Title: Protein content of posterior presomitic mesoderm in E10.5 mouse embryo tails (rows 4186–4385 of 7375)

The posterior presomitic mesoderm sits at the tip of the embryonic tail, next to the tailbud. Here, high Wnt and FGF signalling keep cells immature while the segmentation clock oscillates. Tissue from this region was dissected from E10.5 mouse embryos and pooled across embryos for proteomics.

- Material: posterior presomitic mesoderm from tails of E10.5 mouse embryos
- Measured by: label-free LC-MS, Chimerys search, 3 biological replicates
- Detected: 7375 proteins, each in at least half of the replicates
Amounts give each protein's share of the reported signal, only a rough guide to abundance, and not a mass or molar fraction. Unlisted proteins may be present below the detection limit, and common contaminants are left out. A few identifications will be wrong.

rank,gene_name,protein_name,share (ppm),seen_in
4186,Q8C5K5,Uncharacterized protein CXorf38 homolog,10,3/3
4187,Prkag1,Putative uncharacterized protein,10,3/3
4188,Ppp2r5a,Putative uncharacterized protein,10,3/3
4189,Gpam,MKIAA1560 protein,10,3/3
4190,Chn1,N-chimaerin,10,3/3
4191,Polr1f,TWIST neighbor,10,3/3
4192,Gm50364,Haloacid dehalogenase-like hydrolase domain-containing protein 2,10,3/3
4193,Pnisr,Arginine/serine-rich protein PNISR,10,3/3
4194,Nudt14,Uridine diphosphate glucose pyrophosphatase NUDT14,10,3/3
4195,Map2,Microtubule-associated protein 2,10,3/3
4196,Fastkd5,"FAST kinase domain-containing protein 5, mitochondrial",10,3/3
4197,Q3TQI7,Splicing factor C9orf78 homolog,10,3/3
4198,Zbtb16,Zinc finger and BTB domain containing 16,10,3/3
4199,Erv3,Endogenous retroviral sequence 3,10,2/3
4200,Snx17,Sorting nexin-17,10,3/3
4201,Elp5,Elongator complex protein 5,10,3/3
4202,Sema4c,Semaphorin-4C,10,3/3
4203,Lrrn1,Leucine-rich repeat neuronal protein 1,10,3/3
4204,Med4,Mediator of RNA polymerase II transcription subunit 4,10,3/3
4205,Mogat2,2-acylglycerol O-acyltransferase 2,10,3/3
4206,Reep3,Receptor expression-enhancing protein 3,10,3/3
4207,Pacsin3,"Protein kinase C and casein kinase substrate in neurons 3, isoform CRA_a",10,3/3
4208,Ppp2r2d,Serine/threonine-protein phosphatase 2A 55 kDa regulatory subunit B delta isoform,10,3/3
4209,Polr2f,"DNA-directed RNA polymerases I, II, and III subunit RPABC2",10,3/3
4210,Tyw1,S-adenosyl-L-methionine-dependent tRNA 4-demethylwyosine synthase TYW1,10,3/3
4211,Cdca5,Sororin,10,3/3
4212,Sbf1,Myotubularin-related protein 5,10,3/3
4213,Sdcbp,Syntenin-1,10,3/3
4214,Abcb8,Mitochondrial potassium channel ATP-binding subunit,10,3/3
4215,Ppp2r5c,Serine/threonine-protein phosphatase 2A 56 kDa regulatory subunit gamma isoform,10,3/3
4216,Arrb2,"Arrestin, beta 2",10,3/3
4217,Ncoa3,Nuclear receptor coactivator 3,10,3/3
4218,Tjap1,Tight junction-associated protein 1,10,3/3
4219,Trp53rkb,"MCG14605, isoform CRA_c",10,3/3
4220,Srfbp1,Serum response factor-binding protein 1,10,3/3
4221,Mmp2,Matrix metallopeptidase 2,10,3/3
4222,Pde6d,"Retinal rod rhodopsin-sensitive cGMP 3',5'-cyclic phosphodiesterase subunit delta",10,3/3
4223,Mrpl48,"39S ribosomal protein L48, mitochondrial",10,3/3
4224,Syvn1,E3 ubiquitin-protein ligase synoviolin,10,3/3
4225,Casp8,Caspase-8,10,3/3
4226,Mrpl49,Large ribosomal subunit protein mL49,10,3/3
4227,Rmdn1,Regulator of microtubule dynamics protein 1,10,3/3
4228,Dmxl1,DmX-like protein 1,10,3/3
4229,Dnmt3b,DNA cytosine methyltransferase 3b6,10,3/3
4230,Ggps1,Putative uncharacterized protein,10,3/3
4231,Tmco1,Calcium load-activated calcium channel,10,3/3
4232,Dennd6a,Protein DENND6A,10,3/3
4233,Pkn1,Serine/threonine-protein kinase N1,10,3/3
4234,Mrps21,"MCG16762, isoform CRA_a",10,3/3
4235,Gphn,Gephyrin,10,3/3
4236,Cert1,Ceramide transfer protein,10,3/3
4237,Dhrs7b,Dehydrogenase/reductase SDR family member 7B,10,3/3
4238,Plscr1,Phospholipid scramblase 1,10,3/3
4239,Q8C9M6,Large ribosomal subunit protein bL33m,10,3/3
4240,Chmp7,Charged multivesicular body protein 7,10,3/3
4241,Cdx4,Homeobox protein CDX-4,10,3/3
4242,Cep170b,Centrosomal protein of 170 kDa protein B,10,3/3
4243,Appl2,Putative uncharacterized protein,10,3/3
4244,Wwc1,Protein KIBRA,10,3/3
4245,Egln1,Egl nine homolog 1,10,3/3
4246,Bcor,BCL-6 corepressor,10,3/3
4247,Nepro,Nucleolus and neural progenitor protein,10,3/3
4248,Acsf3,"Malonate--CoA ligase ACSF3, mitochondrial",10,3/3
4249,Etv6,Transcription factor ETV6,10,3/3
4250,Ric8b,Chaperone Ric-8B,10,3/3
4251,Med8,Mediator of RNA polymerase II transcription subunit 8,10,3/3
4252,Tmed5,Transmembrane emp24 protein transport domain containing 5,10,3/3
4253,Csnk1d,Casein kinase I isoform delta,10,3/3
4254,Zmym1,"Zinc finger, MYM domain containing 1",10,3/3
4255,Slc7a6,Y+L amino acid transporter 2,10,3/3
4256,Cd276,CD276 antigen,10,3/3
4257,Gpx3,Glutathione peroxidase 3,10,3/3
4258,Arl6,ADP-ribosylation factor-like protein 6,10,3/3
4259,Kif7,Kinesin-like protein KIF7,10,3/3
4260,Neu1,"Neuraminidase 1, isoform CRA_a",9.9,3/3
4261,Rbm33,RNA-binding protein 33,9.9,3/3
4262,Vps26c,Vacuolar protein sorting-associated protein 26C,9.9,3/3
4263,Dym,Dymeclin,9.9,3/3
4264,Gm20671,Uncharacterized protein,9.9,3/3
4265,Uqcc2,Ubiquinol-cytochrome c reductase complex assembly factor 2,9.9,3/3
4266,Alkbh6,Probable RNA/DNA demethylase ALKBH6,9.9,3/3
4267,Dixdc1,Dixin,9.9,3/3
4268,Dync2li1,Cytoplasmic dynein 2 light intermediate chain 1,9.9,3/3
4269,Ndufaf4,NADH dehydrogenase [ubiquinone] 1 alpha subcomplex assembly factor 4,9.9,3/3
4270,Mtfr1l,Mitochondrial fission regulator 1-like,9.9,3/3
4271,Lonp2,"Lon protease homolog 2, peroxisomal",9.9,3/3
4272,Znf146,Zinc finger protein OZF,9.9,3/3
4273,Zdhhc13,Palmitoyltransferase ZDHHC13,9.8,3/3
4274,Utp23,rRNA-processing protein UTP23 homolog,9.8,3/3
4275,Csnk1g3,Casein kinase I isoform gamma-3,9.8,3/3
4276,Riok3,Putative uncharacterized protein,9.8,3/3
4277,Stat1,Signal transducer and activator of transcription,9.8,3/3
4278,Fam3c,Fam3c protein,9.8,3/3
4279,Cox4i2,"Cytochrome c oxidase subunit 4 isoform 2, mitochondrial",9.8,3/3
4280,Cwc25,Pre-mRNA-splicing factor CWC25 homolog,9.8,3/3
4281,Fdxr,"NADPH:adrenodoxin oxidoreductase, mitochondrial",9.8,3/3
4282,Nsmce1,"Non-SMC element 1 homolog (S. cerevisiae), isoform CRA_b",9.8,3/3
4283,Ate1,Arginyl-tRNA--protein transferase 1,9.8,3/3
4284,mKIAA0687,MKIAA0687 protein,9.8,3/3
4285,Ndufv3,"NADH dehydrogenase [ubiquinone] flavoprotein 3, mitochondrial",9.8,3/3
4286,Il17rd,Interleukin-17 receptor D,9.8,3/3
4287,Serpinf2,"Serine (Or cysteine) peptidase inhibitor, clade F, member 2, isoform CRA_c",9.8,3/3
4288,Edrf1,Erythroid differentiation-related factor 1,9.8,3/3
4289,Trappc6b,Trafficking protein particle complex subunit 6B,9.8,3/3
4290,Slmap,Sarcolemmal membrane-associated protein,9.8,3/3
4291,Stx7,Syntaxin-7,9.8,3/3
4292,Rnf126,Putative uncharacterized protein,9.7,3/3
4293,Gm14305,"Novel KRAB box and zinc finger, C2H2 type domain containing protein",9.7,3/3
4294,Afg3l1,Mitochondrial inner membrane m-AAA protease component AFG3L1,9.7,3/3
4295,Zkscan3,Zinc finger protein with KRAB and SCAN domains 3,9.7,3/3
4296,Stra6,Stimulated by retinoic acid gene 6 protein,9.7,3/3
4297,Nubp1,Cytosolic Fe-S cluster assembly factor NUBP1,9.7,3/3
4298,Ercc2,General transcription and DNA repair factor IIH helicase subunit XPD,9.7,3/3
4299,Mrps18a,"28S ribosomal protein S18a, mitochondrial",9.7,3/3
4300,Tmem132c,Transmembrane protein 132C,9.7,3/3
4301,Stx8,Syntaxin-8,9.7,3/3
4302,Cbr4,3-oxoacyl-[acyl-carrier-protein] reductase,9.7,3/3
4303,Camk1,Calcium/calmodulin-dependent protein kinase I,9.7,3/3
4304,Nme3,Nucleoside diphosphate kinase 3,9.7,3/3
4305,Cox6a1,"Cytochrome c oxidase subunit 6A, mitochondrial",9.6,3/3
4306,Gopc,Golgi-associated PDZ and coiled-coil motif-containing protein,9.6,3/3
4307,Adat1,tRNA-specific adenosine deaminase 1,9.6,3/3
4308,Rlf,Rearranged L-myc fusion sequence,9.6,3/3
4309,Abi2,Abi2 protein,9.6,3/3
4310,Mrps17,Small ribosomal subunit protein uS17m,9.6,3/3
4311,Gpc6,Glypican 6,9.6,3/3
4312,Dusp4,Dual specificity protein phosphatase 4,9.6,3/3
4313,Ythdc2,3'-5' RNA helicase YTHDC2,9.6,3/3
4314,Fn3krp,Ketosamine-3-kinase,9.6,3/3
4315,Dph2,2-(3-amino-3-carboxypropyl)histidine synthase subunit 2,9.6,3/3
4316,Spast,Spastin,9.6,3/3
4317,Myadm,Myadm protein,9.6,3/3
4318,Tacc2,Putative uncharacterized protein,9.5,3/3
4319,Cdc45,Cell division cycle 45 homolog (S. cerevisiae)-like,9.5,3/3
4320,Fsaf1,40S small subunit processome assembly factor 1,9.5,3/3
4321,Smim12,Small integral membrane protein 12,9.5,3/3
4322,Npepl1,Putative uncharacterized protein,9.5,3/3
4323,Firrm,FIGNL1-interacting regulator of recombination and mitosis,9.5,3/3
4324,Lman2l,"Lectin, mannose-binding 2-like, isoform CRA_b",9.5,3/3
4325,Cybc1,Cytochrome b-245 chaperone 1,9.5,3/3
4326,Vps50,Syndetin,9.5,3/3
4327,Tmem119,Transmembrane protein 119,9.5,3/3
4328,Gpn3,GPN-loop GTPase 3,9.5,3/3
4329,Ikbkg,Inhibitor of kappaB kinase gamma,9.5,3/3
4330,Q922M7,Ashwin,9.4,3/3
4331,Snip1,Smad nuclear-interacting protein 1,9.4,3/3
4332,Chmp2a,Charged multivesicular body protein 2a,9.4,3/3
4333,Mtmr3,"Phosphatidylinositol-3,5-bisphosphate 3-phosphatase MTMR3",9.4,3/3
4334,Ahsp,Alpha-hemoglobin stabilizing protein,9.4,3/3
4335,Tbcel,Tubulin-specific chaperone cofactor E-like protein,9.4,3/3
4336,Fhl2,"Four and a half LIM domains 2, isoform CRA_a",9.4,3/3
4337,Kdm6a,Lysine-specific demethylase 6A,9.4,3/3
4338,Sh3kbp1,SH3 domain-containing kinase-binding protein 1,9.4,3/3
4339,Nsmce4a,"MCG1618, isoform CRA_c",9.4,3/3
4340,Kdm1b,Lysine-specific histone demethylase 1B,9.4,3/3
4341,Ubn2,Ubinuclein-2,9.4,3/3
4342,Yju2,Splicing factor YJU2,9.3,3/3
4343,Ubac2,Ubiquitin-associated domain-containing protein 2,9.3,3/3
4344,Eps15,Epidermal growth factor receptor substrate 15,9.3,3/3
4345,Cdca7l,Cell division cycle-associated 7-like protein,9.3,3/3
4346,Timm17b,Mitochondrial import inner membrane translocase subunit TIM17,9.3,3/3
4347,Ajuba,LIM domain-containing protein ajuba,9.3,3/3
4348,Ctif,CBP80/20-dependent translation initiation factor,9.3,3/3
4349,Zfyve16,Zinc finger FYVE domain-containing protein 16,9.3,3/3
4350,Fdx1,"Adrenodoxin, mitochondrial",9.3,3/3
4351,Extl2,Putative uncharacterized protein,9.3,3/3
4352,Cdkn2aipnl,CDKN2AIP N-terminal-like protein,9.2,3/3
4353,Fadd,FAS-associated death domain protein,9.2,3/3
4354,Cbll1,E3 ubiquitin-protein ligase Hakai,9.2,3/3
4355,Tpmt,Thiopurine S-methyltransferase,9.2,3/3
4356,Rnf220,E3 ubiquitin-protein ligase Rnf220,9.2,3/3
4357,Arhgap21,Rho GTPase-activating protein 21,9.2,3/3
4358,Lamtor2,Ragulator complex protein LAMTOR2,9.2,3/3
4359,Ift74,Intraflagellar transport protein 74 homolog,9.2,3/3
4360,Parp12,Putative uncharacterized protein,9.2,3/3
4361,Dll1,Delta-like protein 1,9.2,3/3
4362,Vkorc1l1,Vitamin K epoxide reductase complex subunit 1-like protein 1,9.2,3/3
4363,Camsap3,Calmodulin-regulated spectrin-associated protein 3,9.2,3/3
4364,Uhrf1bp1,MKIAA4127 protein,9.2,3/3
4365,Stat5b,Signal transducer and activator of transcription 5B,9.2,3/3
4366,Shroom2,Protein Shroom2,9.2,3/3
4367,Sp3,Transcription factor Sp3,9.1,3/3
4368,Lca5,Lebercilin,9.1,3/3
4369,Septin3,Neuronal-specific septin-3,9.1,3/3
4370,Gmeb2,Glucocorticoid modulatory element-binding protein 2,9.1,3/3
4371,Ubxn4,"UBX domain containing 2, isoform CRA_a",9.1,3/3
4372,Ltbp1,Latent-transforming growth factor beta-binding protein 1,9.1,3/3
4373,Dusp3,Dual-specificity protein phosphatase 3,9.1,3/3
4374,Papolg,Poly(A) polymerase gamma,9.1,3/3
4375,Slc35a1,CMP-sialic acid transporter,9.1,3/3
4376,Samd4b,Protein Smaug homolog 2,9.1,3/3
4377,Dennd2a,DENN domain-containing protein 2A,9.1,3/3
4378,Cyth2,Cytohesin-2,9.1,3/3
4379,Mrpl55,Large ribosomal subunit protein mL55,9,3/3
4380,Msmo1,Methylsterol monooxygenase 1,9,3/3
4381,Smg7,Nonsense-mediated mRNA decay factor SMG7,9,3/3
4382,Mrpl57,Large ribosomal subunit protein mL63,9,3/3
4383,Sirt2,NAD-dependent protein deacetylase sirtuin-2,9,3/3
4384,Sin3b,Putative uncharacterized protein,9,3/3
4385,Abcg2,ATP-binding cassette sub-family G member 2,9,3/3